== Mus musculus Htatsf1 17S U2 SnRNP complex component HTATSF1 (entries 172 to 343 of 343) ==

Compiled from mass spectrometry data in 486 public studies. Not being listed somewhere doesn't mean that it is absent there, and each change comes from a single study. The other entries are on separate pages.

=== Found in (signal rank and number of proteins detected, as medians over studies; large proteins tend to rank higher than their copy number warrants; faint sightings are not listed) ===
gastruloids: no. 2700 of 5000 (1 study)
podocytes: no. 2800 of 5500 (2 studies, 2300 to 3300)
colon (Mus musculus with Citrobacter rodentium): no. 2600 of 4700 (1 study)
kidney medullary cells: no. 2500 of 4200 (1 study)
Paneth cells: no. 2600 of 4600 (1 study)
BMA3.1A7 cells: no. 2900 of 5500 (1 study)
right ventricle: no. 2800 of 5100 (1 study)
primary hepatocytes: no. 2700 of 4900 (2 studies, 2300 to 3200)
soleus muscle: no. 2700 of 4800 (3 studies, 2500 to 3400)
embryo: no. 2900 of 5400 (2 studies, 2500 to 3200)
astrocytes: no. 3100 of 6200 (1 study)
sublingual gland: no. 2400 of 3900 (1 study)
hippocampus: no. 3000 of 5800 (17 studies, middle half 2000 to 3400)
Paneth cells (Mus musculus with Salmonella enterica): no. 2700 of 4600 (1 study)
alveolar type 2 cells: no. 2400 of 3700 (1 study)
small cell lung cancer cells: no. 3000 of 5700 (1 study)
cortico-hippocampal neurons: no. 2500 of 4000 (1 study)
left ventricle: no. 2800 of 4900 (1 study)
hematopoietic progenitor cells: no. 3300 of 6600 (1 study)
Th17 cells: no. 3100 of 6000 (1 study)
brown adipose tissue: no. 3100 of 6000 (4 studies, 2700 to 4100)
C2C12 cells: no. 3100 of 6100 (2 studies, 2900 to 3400)
peritoneal macrophages: no. 3300 of 6800 (1 study)
Hoxb8 progenitor cells: no. 2800 of 4800 (1 study)
intestinal organoids: no. 3000 of 5300 (2 studies, 2600 to 3300)
thoracic aorta: no. 3600 of 7900 (1 study)
liver endothelial cells: no. 2600 of 4100 (1 study)
calvarial osteoblasts: no. 2900 of 4800 (1 study)
hippocampal CA pyramidal cell layer: no. 2600 of 3800 (1 study)
Hepa 1-6 cells: no. 3700 of 7800 (1 study)
circle of Willis: no. 2700 of 4000 (1 study)
left atrium: no. 3100 of 5300 (2 studies, 2800 to 3300)
IMG microglial cells: no. 3700 of 7700 (2 studies, 2900 to 4500)
hepatoma cells: no. 4000 of 8600 (1 study)
submandibular gland: no. 2700 of 3900 (1 study)
bEnd.3 cells: no. 3200 of 5300 (2 studies)
Hoxb8-derived neutrophils: no. 2700 of 3900 (1 study)
bone marrow monocytes: no. 2800 of 4100 (1 study)
BV-2 cells: no. 3500 of 6200 (3 studies, 2200 to 4400)
blood myeloid cells: no. 3400 of 6000 (1 study)
lung neutrophils: no. 2900 of 4200 (1 study)
distal colon: no. 3500 of 6000 (1 study)
right atrium: no. 3300 of 5500 (2 studies, 2800 to 3800)
MEF cells: no. 3200 of 5100 (1 study)
corpus callosum: no. 3000 of 4500 (1 study)
ileum: no. 3600 of 6100 (1 study)
pancreatic cancer cells: no. 3900 of 7100 (1 study)
cancer-associated fibroblasts: no. 3400 of 5500 (1 study)
intestinal epithelial cells: no. 3900 of 7300 (1 study)
lung adenocarcinoma cells: no. 3400 of 5500 (1 study)
proximal colon: no. 3600 of 5900 (1 study)
kidney tubules: no. 3700 of 6100 (2 studies, 3300 to 4100)
hypothalamus: no. 3800 of 6300 (5 studies, 2200 to 4100)
mammary xenograft tumor (Homo sapiens with Mus musculus): no. 4300 of 8100 (1 study)
cultured microglia: no. 4000 of 7000 (1 study)
immortalized macrophages: no. 3400 of 4900 (1 study)
nucleus accumbens: no. 3600 of 5400 (1 study)
preosteoclasts: no. 3700 of 5600 (1 study)
subcutaneous white adipose tissue: no. 3900 of 6100 (3 studies, 2200 to 4000)
pancreatic islets: no. 4300 of 7200 (4 studies, 2900 to 5400)
lung fibroblasts: no. 4300 of 7100 (1 study)
LM3 cells: no. 3900 of 5800 (1 study)
gonadal white adipocytes: no. 4500 of 7600 (1 study)
Neuro-2a cells: no. 4400 of 7200 (2 studies, 4400 to 4500)
splenic red pulp macrophages: no. 4300 of 6400 (1 study)

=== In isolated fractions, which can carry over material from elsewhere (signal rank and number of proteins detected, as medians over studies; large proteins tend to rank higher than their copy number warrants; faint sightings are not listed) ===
brain, RNA-bound proteins (XRNAX): no. 31 of 670 (1 study)
brain, nucleus: no. 250 of 3100 (1 study)
liver, nucleus: no. 250 of 2800 (1 study)
forebrain excitatory neurons, nucleus: no. 300 of 2100 (1 study)
retina outer nuclear layer, outer nuclear layer: no. 400 of 3200 (1 study)
C2C12 cells, nucleus: no. 630 of 5800 (1 study)
brain, pericentric heterochromatin: no. 460 of 2800 (1 study)
embryonic stem cells, nuclear extract: no. 660 of 3800 (1 study)
mesothelial cells, cytosol: no. 890 of 4200 (1 study)
small intestinal epithelial cells, cytosol: no. 1100 of 4900 (1 study)
embryonic stem cells, nucleus: no. 1400 of 6700 (1 study)
embryonic stem cells, chromatin: no. 1300 of 4900 (2 studies, 500 to 2100)
mesothelial cells, membranes: no. 1600 of 6000 (1 study)
small intestinal epithelial cells, membranes: no. 1700 of 6400 (1 study)
heart left ventricle, soluble fraction: no. 1600 of 5500 (1 study)
bone marrow, cytoplasm: no. 2000 of 7300 (1 study)
brain microvessels, microvascular fragments: no. 2500 of 9100 (1 study)

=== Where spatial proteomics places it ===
nucleus: liver

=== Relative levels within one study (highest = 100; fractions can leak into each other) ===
blastocyst 100, late 1-cell embryo 76, MII oocytes 75, 8-cell embryo 58, down to morula 47
liver nucleus 100, brain nucleus 89, brain pericentric heterochromatin 50, liver pericentric heterochromatin 20
microglia 100, BV-2 cells 11, cultured microglia 11
small intestine 100, skeletal muscle 95, heart 71, kidney 64, down to spleen 37
fractions of neural stem cells: cytosol 100, whole 55, nucleus 27
cerebellum 100, olfactory bulb 67, hippocampus 64, septum 54, down to striatum 44

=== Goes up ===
secreted proteins in concentrated culture supernatant of mouse 9091 pancreatic cancer cells | trametinib plus nintedanib (7 days) vs untreated | 2.9-fold (n=3)
ribosome-associated proteins enriched by RAPIDASH from mouse E14 embryonic stem cells vs ribosome-containing sucrose cushion pellet from mouse E14 embryonic stem cells | RAPIDASH eluate vs sucrose cushion pellet | 1.9-fold (n=3)
hippocampus of 21-month-old male C57BL/6J mice | young plasma sEV injection vs PBS injection | 4.6-fold (n=4)
liver of Ldlr-deficient mice | high-fat diet vs regular chow diet, 6 months | 2.5-fold (n=6)
oocyte-like cells (mini-oocytes) induced in culture from mouse embryonic stem cells vs fully grown oocytes collected from ovaries of mice | 4F mini-oocytes (day 21) vs in vivo fully grown oocytes | 3-fold (n=3)
oocyte-like cells (mini-oocytes) induced in culture from mouse embryonic stem cells vs fully grown oocytes collected from ovaries of mice | 8F mini-oocytes (day 21) vs in vivo fully grown oocytes | 2.6-fold (n=3)
mouse NIH-3T3 fibroblasts | valinomycin with oleic acid vs valinomycin alone | quantified only in Valinomycin + oleic acid (n=3)

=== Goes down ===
cytoplasmic fraction of bone marrow cells from INR leukemic mice co-cultured with bone marrow endothelial cells | Compound 27 Elovl1 inhibitor (5 days) vs vehicle | 1.7-fold (n=3)
membrane fraction of bone marrow cells from INR leukemic mice co-cultured with bone marrow endothelial cells | Compound 27 Elovl1 inhibitor (7 days) vs vehicle | 1.7-fold (n=3)
brain of C57BL/6J mice | 4 weeks vs 1 week of age | 1.7-fold (n=9)
primary CD4+ T cells from mice transduced with an empty vector | CD3/CD28 activation for 24 h vs non-stimulated, empty vector | 1.5-fold (n=4)
primary CD4+ T cells from mice transduced with an empty vector | CD3/CD28 activation for 48 h vs non-stimulated, empty vector | 2.1-fold (n=4)
CD8+ T cells from wild-type mice | CD3/CD28 stimulation for 48 h vs not stimulated, Foxk1 knockout | 1.8-fold (n=4)
mouse embryonic fibroblasts and early iPSC colonies during reprogramming with Yamanaka factors | day 3 vs day 0 of reprogramming, CYLD-deficient | 1.5-fold (n=3)
heart tissue of mice | heterozygous Chchd10 mutant knock-in vs wild type | 1.4-fold (n=4)
heart of young mice | cardiac-specific Cox10 knockout vs wild type | 1.5-fold (n=5)
immortalized bone-marrow-derived macrophages from mice | Pam3CSK4 priming then transfected Kdo2-lipid A vs untreated | 1.8-fold (n=3)
quiescent primary lung fibroblasts from mice, grown to confluence in culture | 450 mOsm/l medium vs 350 mOsm/l control, both at 37 °C | 1.3-fold (n=2)
mouse prostate cancer MPC3 cells | RNF185 shRNA knockdown vs empty pLKO vector control | 1.7-fold (n=3)
oocytes isolated from mouse ovaries | postnatal day 5 vs day 2 | 2.2-fold (n=6)
oocytes isolated from mouse ovaries | postnatal day 10 vs day 5 | 1.6-fold (n=6)
oocytes isolated from mouse ovaries | postnatal day 15 vs day 10 | 3.5-fold (n=6)
pancreatic islets of female mice | beta-cell Vps41 knockout vs floxed control | 1.7-fold (n=3)

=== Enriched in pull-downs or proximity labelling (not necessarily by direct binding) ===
anti-AP-2 alpha and control IgG immunoprecipitates from cerebellum of 8-week-old wild-type mice | AP-2 alpha immunoprecipitation vs control IgG immunoprecipitation | quantified only in AP-2 alpha IP (n=4)
BioID streptavidin pull-downs from cultured mouse cortical neurons | MECP2 BioID pull-down vs luciferase BioID control | 2.5-fold (n=3)
streptavidin pull-downs of biotinylated proteins from S-phase synchronized mouse NIH3T3 cells | MCM2-TurboID pull-down vs control | 3-fold (n=2)

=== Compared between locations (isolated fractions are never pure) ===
Mus musculus | cerebellum vs frontal cortex | 1.9-fold higher (n=8)
Mus musculus | dorsal spinal cord vs dorsal root ganglia | 1.6-fold lower (n=6)
FACS-sorted cells from mouse embryonic stem cell-derived gastruloids | BFP-positive vs reporter-negative cells | 1.6-fold lower (n=3)
Mus musculus | Lgr5-high cells vs Lgr5-low cells | 1.7-fold higher (n=12)
Mus musculus | liver vs brain | 1.4-fold lower (n=2)
Mus musculus nuclear extract | lung vs liver, ZT7 | 1.7-fold lower (n=3)
mouse neural stem cells | nucleus vs whole cell input | 2.1-fold lower (n=4)
mouse neural stem cells | nucleus vs cytosol | 3.7-fold lower (n=4)
Mus musculus | outer nuclear layer vs photoreceptor segments, in control mice | 12-fold higher (n=6)

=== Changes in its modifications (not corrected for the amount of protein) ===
S2 phosphorylation (Q8BGC0): mouse embryonic stem cells grown in SILAC medium | etoposide (0.5 µM, 4 h) vs untreated | 2.8-fold higher (n=2)
S242 phosphorylation (Q8BGC0): mouse Ba/F3 pro-B cells expressing JAK2 | ruxolitinib and EPO vs EPO alone, wild-type JAK2 | 2.9-fold lower (n=4)
S242 phosphorylation (Q8BGC0): cultured hippocampal neurons from mouse embryos (DIV21) | high KCl (56 mM, 5 min) vs low KCl (5.6 mM, 5 min) | 2.9-fold higher (n=4)
S242 phosphorylation (Q8BGC0): hippocampus of adult male C57BL/6N mice | pilocarpine-induced status epilepticus vs mock treatment, both 4 h after, diazepam given to both | 2-fold lower (n=4)
S388 phosphorylation (Q8BGC0): 3T3-L1 adipocytes differentiated in culture from fibroblasts | BCNU and auranofin (2 h) vs untreated, both without insulin | 2.1-fold higher (n=4)
S388 phosphorylation (Q8BGC0): mouse Ba/F3 pro-B cells expressing JAK2 | EPO vs untreated, wild-type JAK2 | 2.4-fold higher (n=4)
S388 phosphorylation (Q8BGC0): mouse Ba/F3 pro-B cells expressing JAK2 | ruxolitinib and EPO vs EPO alone, wild-type JAK2 | 5-fold lower (n=4)
S388 phosphorylation (Q8BGC0): mouse Ba/F3 pro-B cells expressing JAK2 V617F | Ybx1 shRNA knockdown vs non-targeting shRNA | 2-fold lower (n=4)
S392 phosphorylation (Q8BGC0): mouse Ba/F3 pro-B cells expressing JAK2 | EPO vs untreated, wild-type JAK2 | 2.9-fold higher (n=4)
S392 phosphorylation (Q8BGC0): mouse Ba/F3 pro-B cells expressing JAK2 | ruxolitinib and EPO vs EPO alone, wild-type JAK2 | 8.4-fold lower (n=4)
S404 phosphorylation (Q8BGC0): mouse Ba/F3 pro-B cells expressing JAK2 | EPO vs untreated, wild-type JAK2 | 2.4-fold higher (n=4)
S404 phosphorylation (Q8BGC0): mouse Ba/F3 pro-B cells expressing JAK2 | ruxolitinib and EPO vs EPO alone, wild-type JAK2 | 6.2-fold lower (n=4)
S408 phosphorylation (Q8BGC0): mouse Ba/F3 pro-B cells expressing JAK2 | JAK2 V617F vs wild-type JAK2, both untreated | 3.1-fold lower (n=4)
S408 phosphorylation (Q8BGC0): mouse Ba/F3 pro-B cells expressing JAK2 | ruxolitinib and EPO vs EPO alone, wild-type JAK2 | 6.1-fold lower (n=4)
S408 phosphorylation (Q8BGC0): mouse Ba/F3 pro-B cells expressing JAK2 V617F | MEK inhibitor vs DMSO | quantified only in DMSO (n=4)
S408 phosphorylation (Q8BGC0): hippocampus of adult male C57BL/6N mice | pilocarpine-induced status epilepticus vs mock treatment, both 4 h after, diazepam given to both | 1.6-fold lower (n=4)
S410 phosphorylation (Q8BGC0): 3T3-L1 adipocytes differentiated in culture from fibroblasts | BCNU and auranofin (2 h) vs untreated, both stimulated with insulin | 7.4-fold higher (n=4)
S441 phosphorylation (Q8BGC0): mouse Ba/F3 pro-B cells expressing JAK2 | JAK2 V617F vs wild-type JAK2, both untreated | 1.8-fold lower (n=4)
S441 phosphorylation (Q8BGC0): mouse Ba/F3 cells expressing FLT3-ITD with the insertion in the juxtamembrane domain | quizartinib (24 h) vs untreated | 2-fold higher (n=4)
S528 phosphorylation (Q8BGC0): mouse 3T3-L1 adipocytes differentiated in culture | chronic insulin vs untreated, both insulin-stimulated | 1.5-fold higher (n=4)
S528 phosphorylation (Q8BGC0): mouse 3T3-L1 adipocytes differentiated in culture | dexamethasone vs untreated, both unstimulated | 1.5-fold higher (n=4)
S528 phosphorylation (Q8BGC0): mouse NIH3T3 cell clones stably expressing human Erk1 | day 3 vs day 1 after plating, Erk1 R84H | 3.6-fold higher (n=3)
S543 phosphorylation (Q8BGC0): hippocampus of adult male C57BL/6N mice | pilocarpine-induced status epilepticus vs mock treatment, both 4 h after, diazepam given to both | 1.5-fold lower (n=4)
S560 phosphorylation (Q8BGC0): hippocampus of adult male C57BL/6N mice | pilocarpine-induced status epilepticus vs mock treatment, both 24 h after, diazepam given to both | 2.5-fold higher (n=4)
S578 phosphorylation (Q8BGC0): mouse Ba/F3 pro-B cells expressing JAK2 | EPO vs untreated, wild-type JAK2 | 1.8-fold lower (n=4)
S578 phosphorylation (Q8BGC0): mouse Ba/F3 cells expressing FLT3-ITD with the insertion in the juxtamembrane domain | quizartinib (24 h) vs untreated | 1.6-fold higher (n=4)
S613 phosphorylation (Q8BGC0): mouse 3T3-L1 adipocytes differentiated in culture | chronic insulin vs untreated, both insulin-stimulated | 2.2-fold lower (n=4)
S613 phosphorylation (Q8BGC0): mouse 3T3-L1 adipocytes differentiated in culture | dexamethasone vs untreated, both insulin-stimulated | 2-fold higher (n=4)
S613 phosphorylation (Q8BGC0): mouse 3T3-L1 adipocytes differentiated in culture | chronic insulin vs untreated, both unstimulated | 3.2-fold lower (n=4)
S613 phosphorylation (Q8BGC0): mouse 3T3-L1 adipocytes differentiated in culture | dexamethasone vs untreated, both unstimulated | 2.1-fold higher (n=4)
S613 phosphorylation (Q8BGC0): mouse Ba/F3 cells expressing FLT3-ITD with the insertion in the juxtamembrane domain | quizartinib (24 h) vs untreated | 3.2-fold higher (n=4)
S621 phosphorylation (Q8BGC0): mouse 3T3-L1 adipocytes differentiated in culture | dexamethasone vs untreated, both insulin-stimulated | 1.7-fold higher (n=4)
S621 phosphorylation (Q8BGC0): mouse 3T3-L1 adipocytes differentiated in culture | dexamethasone vs untreated, both unstimulated | 1.8-fold higher (n=4)
S621 phosphorylation (Q8BGC0): mouse Ba/F3 pro-B cells expressing JAK2 V617F | Ybx1 shRNA knockdown vs non-targeting shRNA | 1.7-fold lower (n=4)
S621 phosphorylation (Q8BGC0): brain hemispheres of mice | K3 tauopathy transgenic vs wild type, both vehicle-treated | 2.1-fold lower (n=4)
S621 phosphorylation (Q8BGC0): mouse embryonic stem cells (E14TG2a) differentiated towards epiblast-like cells | 30 min of epiblast-like cell induction vs untreated | quantified only in 30 min (n=4)
S645 phosphorylation (Q8BGC0): mouse Ba/F3 cells expressing FLT3-ITD with the insertion in the juxtamembrane domain | quizartinib (24 h) vs untreated | 1.7-fold higher (n=4)
S679 phosphorylation (Q8BGC0): mouse 3T3-L1 adipocytes differentiated in culture | chronic insulin vs untreated, both insulin-stimulated | 2-fold higher (n=4)
S679 phosphorylation (Q8BGC0): mouse 3T3-L1 adipocytes differentiated in culture | dexamethasone vs untreated, both insulin-stimulated | 1.6-fold higher (n=4)
S679 phosphorylation (Q8BGC0): mouse NIH3T3 cell clones stably expressing human Erk1 | day 3 vs day 1 after plating, Erk1 R84H | 1.9-fold higher (n=3)
S697 phosphorylation (Q8BGC0): mouse NIH3T3 cell clones stably expressing human Erk1 | day 3 vs day 1 after plating, Erk1 R84H | 2.5-fold higher (n=3)
S705 phosphorylation (Q8BGC0): mouse Ba/F3 pro-B cells expressing JAK2 | JAK2 V617F vs wild-type JAK2, both untreated | 1.9-fold lower (n=4)
S705 phosphorylation (Q8BGC0): mouse Ba/F3 pro-B cells expressing JAK2 | EPO vs untreated, wild-type JAK2 | 1.8-fold lower (n=4)
S724 phosphorylation (Q8BGC0): quiescent primary lung fibroblasts from mice, grown to confluence in culture | 32 °C vs 37 °C, both in 350 mOsm/l medium | 1.4-fold higher (n=2)
S724 phosphorylation (Q8BGC0): striatum of mice | low dose SKF vs vehicle | quantified only in vehicle (n=4)
T109 phosphorylation (Q8BGC0): ULK1/ULK2 double knockout mouse embryonic fibroblasts | HBSS starvation (1 h) vs fed DMEM, in ULK1-re-expressing cells | 3.5-fold lower (n=5)
T688 phosphorylation (Q8BGC0): mouse Ba/F3 cells expressing FLT3-ITD with the insertion in the juxtamembrane domain | quizartinib (24 h) vs untreated | 2.6-fold higher (n=4)
T729 phosphorylation (Q8BGC0): mouse Ba/F3 pro-B cells expressing JAK2 | EPO vs untreated, wild-type JAK2 | 1.6-fold higher (n=4)